== Uncharacterized protein YCR043C (YCR043C) in Saccharomyces cerevisiae [P25361] ==

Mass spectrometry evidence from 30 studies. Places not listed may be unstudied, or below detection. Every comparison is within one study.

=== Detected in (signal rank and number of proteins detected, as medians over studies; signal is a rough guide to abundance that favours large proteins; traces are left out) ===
* cultured cells	rank 2200 of 3900 (24 studies, middle half 1800 to 2600)

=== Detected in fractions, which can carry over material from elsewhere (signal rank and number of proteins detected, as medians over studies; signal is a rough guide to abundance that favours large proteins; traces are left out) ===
* cultured cells, 12,000 g pellet	rank 370 of 3600 (1 study)
* cultured cells, 24,000 g pellet	rank 380 of 3400 (1 study)
* cultured cells, 6,000 g pellet	rank 750 of 4000 (1 study)
* cultured cells, 78,000 g pellet	rank 670 of 2800 (1 study)
* cultured cells, 1,000 g pellet	rank 1100 of 3900 (1 study)
* cultured cells, 3,000 g pellet	rank 1100 of 3900 (1 study)

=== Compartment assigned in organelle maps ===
* Golgi apparatus	yeast cells
* golgi apparatus	yeast cells

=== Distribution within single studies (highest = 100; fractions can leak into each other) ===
* fractions of cultured cells: carbonate-washed membranes 100, ER membranes, Rtn1 immunoisolation 75, crude membranes 41, whole 8
* fractions of cultured cells: 12,000 g pellet 100, 24,000 g pellet 87, 6,000 g pellet 59, 3,000 g pellet 41, down to 78,000 g pellet 35

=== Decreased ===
* tunicamycin (4 h) vs untreated, in wild-type Saccharomyces cerevisiae cells grown in SCD medium: 2.4x (n=4)
* tunicamycin (4 h) vs untreated, in rpn4 deletion cells, in wild-type Saccharomyces cerevisiae cells grown in SCD medium: 2x (n=4)
* Zeocin vs untreated, in wild-type cells, in chromatin fraction of alpha-factor G1-arrested Saccharomyces cerevisiae cells: 1.6x (n=3)
* desiccated and rehydrated soluble fraction vs total lysate, in clarified lysate of Saccharomyces cerevisiae BY4742 cells from log-phase culture: 4.4x (n=3)
* 8 mM DTT (2 h) vs untreated, in whole-cell homogenate of Saccharomyces cerevisiae (strain SSY122) cells grown in SCD medium: 1.8x (n=3)
* 2 ug/ml tunicamycin (3 h) vs untreated, in whole-cell homogenate of Saccharomyces cerevisiae (strain SSY122) cells grown in SCD medium: 1.6x (n=3)

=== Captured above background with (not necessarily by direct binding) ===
* eGFP-Atg8 pull-down (wild-type Ede1) vs untagged control, in anti-GFP pull-downs from rapamycin-treated Saccharomyces cerevisiae cells: 2.4x (n=4)
* Pwp2-GFP pull-down vs GFP alone, both with empty vector, in GFP-Trap pull-downs from baker's yeast cells: quantified only in Pwp2 ev (n=4)